Title: Rattus norvegicus Stc1 (Stanniocalcin-1)

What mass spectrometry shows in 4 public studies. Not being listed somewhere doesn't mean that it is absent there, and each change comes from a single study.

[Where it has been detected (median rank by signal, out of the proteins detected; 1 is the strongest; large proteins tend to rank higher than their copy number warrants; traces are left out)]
* INS-1E cells — #710 of 10000 (1 study)
* urine — #880 of 1900 (1 study)
* cultured neuronal cells — #3800 of 6300 (1 study)

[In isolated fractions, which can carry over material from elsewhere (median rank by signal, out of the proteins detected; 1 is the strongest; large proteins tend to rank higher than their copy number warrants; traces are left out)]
* INS-1E cells, membranes — #470 of 9300 (1 study)
* cultured neuronal cells, culture medium — #780 of 2900 (1 study)
* INS-1E cells, nucleus — #1700 of 9300 (1 study)

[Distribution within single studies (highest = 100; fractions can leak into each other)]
* fractions of INS-1E cells: membranes 100, whole 71, nucleus 31, cytoplasm 15

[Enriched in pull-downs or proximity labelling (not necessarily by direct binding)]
* UV crosslinking vs no UV, after pacSph labelling, in streptavidin pull-downs of pacSph-labelled sphingolipid-protein complexes from Sgpl1-knockout rat Ins1E cells: 3.4× (n=4, technical repeats)

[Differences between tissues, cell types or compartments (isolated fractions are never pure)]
* cytoplasm vs total lysate, in Rattus norvegicus INS-1E cells: 6.8× lower (n=3)
* nucleus vs total lysate, in Rattus norvegicus INS-1E cells: 2.4× lower (n=3)